== Protein content of untreated immortalized human fetal astrocytes (1 to 480 of 2400) ==

Immortalized human fetal astrocytes (SV40-transformed) were grown to confluence on collagen-coated plates and then kept for 24 h in serum-free medium without any treatment. They served as the untreated control in a study of how cerebrospinal fluid microvesicles from sleeping sickness patients affect astrocytes.

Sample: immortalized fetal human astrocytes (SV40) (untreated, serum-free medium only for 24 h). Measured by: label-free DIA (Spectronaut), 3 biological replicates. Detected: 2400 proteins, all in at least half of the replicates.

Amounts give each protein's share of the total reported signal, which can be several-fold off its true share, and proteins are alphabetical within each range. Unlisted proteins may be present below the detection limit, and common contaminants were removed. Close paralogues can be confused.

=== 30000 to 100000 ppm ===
H4C1 [P62805]

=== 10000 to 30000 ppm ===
ACTB/ACTG1 [P60709]
EEF1A1 [P68104]
H2AC4/H2AC25/H2AC6 [P04908]
H2BC11/H2BC17/H2BC3/… [P06899]
H3C15 [Q71DI3]
HSP90AB1 [P08238]
HSPA8 [P11142]
MYH9 [P35579]
PKM [P14618]
TUBA1B [P68363]
TUBB4B [P68371]
VIM [P08670]

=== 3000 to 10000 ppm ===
ACTN1 [P12814]
ALDOA [P04075]
ANXA1 [P04083]
ANXA2 [P07355]
ANXA5 [P08758]
ATP5F1A [P25705]
EEF2 [P13639]
ENO1 [P06733]
FLNA [P21333]
FLNB [O75369]
FLNC [Q14315]
GAPDH [P04406]
H1-4 [P10412]
HNRNPA2B1 [P22626]
HNRNPK [P61978]
HSP90AA1 [P07900]
HSP90B1 [P14625]
HSPA1A/HSPA1B [P0DMV8]
HSPA5 [P11021]
HSPB1 [P04792]
HSPD1 [P10809]
LDHA [P00338]
LGALS1 [P09382]
LMNA [P02545]
PDIA3 [P30101]
PLEC [Q15149]
PPIA [P62937]
PRDX1 [Q06830]
STMN1 [P16949]
TPI1 [P60174]
TPM4 [P67936]
VCL [P18206]

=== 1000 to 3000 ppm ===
ACLY [P53396]
ACTN4 [O43707]
AHNAK [Q09666]
ANXA6 [P08133]
ATP1A1 [P05023]
ATP5F1B [P06576]
CALD1 [Q05682]
CALM1/CALM2/CALM3 [P0DP23]
CALR [P27797]
CALU [O43852]
CCT2 [P78371]
CCT3 [P49368]
CCT4 [P50991]
CCT8 [P50990]
CFL1 [P23528]
CFL2 [Q9Y281]
CKAP4 [Q07065]
CLIC1 [O00299]
CLTC [Q00610]
CTSD [P07339]
DDX39A [O00148]
DDX3X [O00571]
DDX5 [P17844]
DHX9 [Q08211]
DYNC1H1 [Q14204]
EEF1D [P29692]
EEF1G [P26641]
EFTUD2 [Q15029]
EIF4A1 [P60842]
EZR [P15311]
FASN [P49327]
GANAB [Q14697]
GDI2 [P50395]
GNB2 [P62879]
GSTP1 [P09211]
H1-5 [P16401]
H2AC11/H2AC7/H2AC20/… [P0C0S8]
H2BC12/H2BC12L/H2BC5/… [O60814]
HMGB1 [P09429]
HNRNPA1 [P09651]
HNRNPC [P07910]
HNRNPH1 [P31943]
HNRNPM [P52272]
HNRNPU [Q00839]
HSPA9 [P38646]
HSPE1 [P61604]
ILF3 [Q12906]
IQGAP1 [P46940]
ITGB1 [P05556]
KHSRP [Q92945]
KRT18 [P05783]
LDHB [P07195]
MDH1 [P40925]
MDH2 [P40926]
MIF [P14174]
MSN [P26038]
MTHFD1 [P11586]
MYL6 [P60660]
NCL [P19338]
NME2 [P22392]
P4HB [P07237]
PA2G4 [Q9UQ80]
PABPC1 [P11940]
PARK7 [Q99497]
PARP1 [P09874]
PCBP2 [Q15366]
PCNA [P12004]
PEBP1 [P30086]
PFN1 [P07737]
PGAM1 [P18669]
PGK1 [P00558]
PHGDH [O43175]
PPIB [P23284]
PRDX6 [P30041]
PRKDC [P78527]
PTGES3 [Q15185]
RACK1 [P63244]
RAN [P62826]
RDX [P35241]
RPN1 [P04843]
RPS13 [P62277]
RPS15A [P62244]
RPS18 [P62269]
RPS25 [P62851]
RPS27A [P62979]
RPS3 [P23396]
RPS3A [P61247]
RPS4X [P62701]
RPS9 [P46781]
RPSA [P08865]
S100A6 [P06703]
SERPINH1 [P50454]
SFPQ [P23246]
SLC25A5 [P05141]
SND1 [Q7KZF4]
SPTAN1 [Q13813]
SPTBN1 [Q01082]
SRSF1 [Q07955]
SRSF3 [P84103]
STIP1 [P31948]
TAGLN [Q01995]
TAGLN2 [P37802]
TCP1 [P17987]
TKT [P29401]
TLN1 [Q9Y490]
TMPO [P42167]
TPM1 [P09493]
TRAP1 [Q12931]
TUBB [P07437]
TUBB3 [Q13509]
TUBB6 [Q9BUF5]
TUFM [P49411]
UBA1 [P22314]
UCHL1 [P09936]
VCP [P55072]
WDR1 [O75083]
XRCC5 [P13010]
XRCC6 [P12956]
YWHAB [P31946]
YWHAE [P62258]
YWHAQ [P27348]
YWHAZ [P63104]

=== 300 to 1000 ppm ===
AARS1 [P49588]
ACADVL [P49748]
ACO2 [Q99798]
ACOT7 [O00154]
ACTR3 [P61158]
ADH5 [P11766]
AHCY [P23526]
AHSA1 [O95433]
AK1 [P00568]
AKR1B1 [P15121]
ALDOC [P09972]
ANP32A [P39687]
ANXA11 [P50995]
ANXA3 [P12429]
APEX1 [P27695]
APMAP [Q9HDC9]
ARCN1 [P48444]
ARHGDIA [P52565]
ARPC4 [P59998]
ASS1 [P00966]
ATIC [P31939]
ATP5PO [P48047]
BASP1 [P80723]
BSG [P35613]
CAND1 [Q86VP6]
CANX [P27824]
CAP1 [Q01518]
CAPN1 [P07384]
CAPN2 [P17655]
CAPZB [P47756]
CAVIN1 [Q6NZI2]
CBR1 [P16152]
CCT5 [P48643]
CCT6A [P40227]
CCT7 [Q99832]
CD44 [P16070]
CDK1 [P06493]
CLIC4 [Q9Y696]
CNN2 [Q99439]
COPA [P53621]
COPB2 [P35606]
CORO1C [Q9ULV4]
COTL1 [Q14019]
CS [O75390]
CSE1L [P55060]
CSPG4 [Q6UVK1]
CSRP1 [P21291]
CTNNA1 [P35221]
CTPS1 [P17812]
CTSB [P07858]
CTTN [Q14247]
DARS1 [P14868]
DCTN1 [Q14203]
DCTN2 [Q13561]
DDB1 [Q16531]
DDOST [P39656]
DDX17 [Q92841]
DEK [P35659]
DHX15 [O43143]
DNM2 [P50570]
DPYSL2 [Q16555]
DTYMK [P23919]
DUT [P33316]
EEF1A2 [Q05639]
EEF1B2 [P24534]
EIF2S1 [P05198]
EIF2S3 [P41091]
EIF3A [Q14152]
EIF3B [P55884]
EIF3C [Q99613]
EIF4A3 [P38919]
EIF4G1 [Q04637]
EIF5A [P63241]
ELAVL1 [Q15717]
ENO2 [P09104]
EPRS1 [P07814]
ERP29 [P30040]
ESYT1 [Q9BSJ8]
ETFB [P38117]
FKBP1A [P62942]
FKBP3 [Q00688]
FKBP4 [Q02790]
FSCN1 [Q16658]
FUBP1 [Q96AE4]
FUS [P35637]
G3BP1 [Q13283]
G6PD [P11413]
GARS1 [P41250]
GART [P22102]
GLO1 [Q04760]
GLUD1 [P00367]
GNAI2 [P04899]
GNB1 [P62873]
GNS [P15586]
GOT1 [P17174]
GOT2 [P00505]
GPI [P06744]
GSN [P06396]
GSTO1 [P78417]
HADHA [P40939]
HADHB [P55084]
HARS1 [P12081]
HCFC1 [P51610]
HDLBP [Q00341]
HK1 [P19367]
HLA-A [P04439]
HLA-C [P10321]
HMGB2 [P26583]
HMGB3 [O15347]
HNRNPA3 [P51991]
HNRNPD [Q14103]
HNRNPDL [O14979]
HNRNPF [P52597]
HNRNPH3 [P31942]
HNRNPL [P14866]
HNRNPR [O43390]
HNRNPUL2 [Q1KMD3]
HSD17B4 [P51659]
HSPA4 [P34932]
HSPH1 [Q92598]
HYOU1 [Q9Y4L1]
IDH2 [P48735]
IGF2R [P11717]
ILF2 [Q12905]
IMPDH2 [P12268]
JPT1 [Q9UK76]
JPT2 [Q9H910]
KIF5B [P33176]
KPNA2 [P52292]
KPNB1 [Q14974]
KRT7 [P08729]
LAMP1 [P11279]
LASP1 [Q14847]
LGALS3 [P17931]
LMAN2 [Q12907]
LMNB1 [P20700]
LMNB2 [Q03252]
LRPPRC [P42704]
MAP1B [P46821]
MAP4 [P27816]
MAPRE1 [Q15691]
MAT2A [P31153]
MATR3 [P43243]
MCM2 [P49736]
MCM3 [P25205]
MCM4 [P33991]
MCM5 [P33992]
MCM6 [Q14566]
MCM7 [P33993]
MVP [Q14764]
MYH10 [P35580]
MYL12B/MYL12A [O14950]
MYL6B [P14649]
MYL9 [P24844]
MYO1C [O00159]
NAP1L1 [P55209]
NARS1 [O43776]
NASP [P49321]
NCOA5 [Q9HCD5]
NNMT [P40261]
NONO [Q15233]
NPEPPS [P55786]
NPM1 [P06748]
PAFAH1B1 [P43034]
PAFAH1B3 [Q15102]
PAICS [P22234]
PALLD [Q8WX93]
PCBP1 [Q15365]
PDCD6IP [Q8WUM4]
PDIA4 [P13667]
PDIA6 [Q15084]
PDLIM1 [O00151]
PDLIM5 [Q96HC4]
PDLIM7 [Q9NR12]
PFKL [P17858]
PFKP [Q01813]
PGD [P52209]
PGLS [O95336]
PHB1 [P35232]
PHB2 [Q99623]
PLIN3 [O60664]
PLOD2 [O00469]
POTEE [Q6S8J3]
PPP1CA [P62136]
PPP2CA [P67775]
PPP2R1A [P30153]
PRDX2 [P32119]
PRDX3 [P30048]
PRDX5 [P30044]
PRKCSH [P14314]
PRPF19 [Q9UMS4]
PRPF8 [Q6P2Q9]
PSAP [P07602]
PSAT1 [Q9Y617]
PSMA1 [P25786]
PSMA4 [P25789]
PSMA6 [P60900]
PSMB5 [P28074]
PSMB6 [P28072]
PSMC2 [P35998]
PSMD1 [Q99460]
PSMD2 [Q13200]
PSMD3 [O43242]
PTBP1 [P26599]
PTK7 [Q13308]
PYGB [P11216]
QARS1 [P47897]
RAB11B [Q15907]
RAB1B [Q9H0U4]
RAB35 [Q15286]
RAB7A [P51149]
RAC1 [P63000]
RANBP1 [P43487]
RAP1A [P62834]
RBBP7 [Q16576]
RBM14 [Q96PK6]
RBMX [P38159]
RCC2 [Q9P258]
RCN1 [Q15293]
RHOC [P08134]
RNH1 [P13489]
RNPEP [Q9H4A4]
RPL10A [P62906]
RPL11 [P62913]
RPL12 [P30050]
RPL22 [P35268]
RPL23 [P62829]
RPL26/RPL26L1 [P61254]
RPL27 [P61353]
RPL27A [P46776]
RPL3 [P39023]
RPL30 [P62888]
RPL31 [P62899]
RPL35A [P18077]
RPL5 [P46777]
RPL7 [P18124]
RPL7A [P62424]
RPL8 [P62917]
RPLP0 [P05388]
RPLP2 [P05387]
RPS11 [P62280]
RPS12 [P25398]
RPS14 [P62263]
RPS16 [P62249]
RPS19 [P39019]
RPS2 [P15880]
RPS20 [P60866]
RPS21 [P63220]
RPS27L [Q71UM5]
RPS28 [P62857]
RPS5 [P46782]
RPS7 [P62081]
RPS8 [P62241]
RRM1 [P23921]
RTN4 [Q9NQC3]
RUVBL1 [Q9Y265]
RUVBL2 [Q9Y230]
S100A11 [P31949]
SARNP [P82979]
SARS1 [P49591]
SEC23A [Q15436]
SEC31A [O94979]
SEPTIN11 [Q9NVA2]
SET [Q01105]
SF3B1 [O75533]
SF3B3 [Q15393]
SH3BGRL3 [Q9H299]
SHMT2 [P34897]
SLC25A3 [Q00325]
SLC3A2 [P08195]
SMC1A [Q14683]
SMC2 [O95347]
SMC3 [Q9UQE7]
SMC4 [Q9NTJ3]
SNRNP200 [O75643]
SNRPB/SNRPN [P14678]
SNRPD2 [P62316]
SNRPD3 [P62318]
SRRM2 [Q9UQ35]
SRRT [Q9BXP5]
SRSF2 [Q01130]
SRSF6 [Q13247]
SRSF7 [Q16629]
SSBP1 [Q04837]
SSRP1 [Q08945]
ST13 [P50502]
SUPT16H [Q9Y5B9]
TALDO1 [P37837]
TARS1 [P26639]
TBCA [O75347]
THRAP3 [Q9Y2W1]
TMSB10 [P63313]
TMSB4X [P62328]
TPM3 [P06753]
TPR [P12270]
TRIM28 [Q13263]
TUBA1C [Q9BQE3]
TXNDC5 [Q8NBS9]
UBA2 [Q9UBT2]
UBE2N [P61088]
UBE2V1 [Q13404]
UGDH [O60701]
UGGT1 [Q9NYU2]
UQCRC1 [P31930]
USP5 [P45974]
VAT1 [Q99536]
VDAC1 [P21796]
VDAC2 [P45880]
VPS35 [Q96QK1]
YARS1 [P54577]
YES1 [P07947]
YWHAG [P61981]
ZYX [Q15942]

Cytoskeletal proteins (vimentin, tubulins, cytoplasmic actin, myosin-9, filamins), core histones, glycolytic enzymes and chaperones dominate, as expected for a proliferating cultured cell line. The abundance of vimentin fits the mesenchymal-like character that cultured astrocytes often take on.